Gallus gallus Small nuclear ribonucleoprotein Sm D2 (SNRPD2)

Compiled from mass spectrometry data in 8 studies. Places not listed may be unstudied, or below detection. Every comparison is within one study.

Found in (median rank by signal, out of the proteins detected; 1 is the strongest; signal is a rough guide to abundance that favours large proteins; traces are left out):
- midbrain [no. 360 of 5800 (1 study)]
- chondrogenic micromass culture [no. 410 of 5900 (1 study)]
- DT40 cells [no. 350 of 4100 (1 study)]
- brain [no. 510 of 6300 (1 study)]
- liver [no. 790 of 5300 (1 study)]
- bursa of Fabricius (Gallus gallus with Reticuloendotheliosis virus) [no. 1700 of 5600 (1 study)]
- embryonic fibroblasts [no. 1400 of 2300 (1 study)]

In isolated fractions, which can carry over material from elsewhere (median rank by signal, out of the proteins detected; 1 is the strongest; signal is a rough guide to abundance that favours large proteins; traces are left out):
- DT40 cells, chromatin [no. 730 of 4200 (1 study)]

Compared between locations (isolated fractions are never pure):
- Gallus gallus embryo cells | migrasomes (collagen) vs cell body | 2-fold lower (n=3)
- Gallus gallus embryo cells | migrasomes (trypsin) vs cell body | 1.8-fold lower (n=2)